# PNN, Pinin, desmosome associated protein in Chlorocebus sabaeus

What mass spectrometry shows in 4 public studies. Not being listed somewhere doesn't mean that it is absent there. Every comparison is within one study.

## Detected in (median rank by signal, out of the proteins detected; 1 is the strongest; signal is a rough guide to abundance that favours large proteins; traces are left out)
• Vero E6 cells (Chlorocebus sabaeus with Severe acute respiratory syndrome coronavirus 2) — rank 930 of 4400 (3 studies, 720 to 2100)
• COS-7 cells — rank 1700 of 7900 (1 study)
• Vero E6 cells — rank 1600 of 5100 (2 studies, 770 to 2400)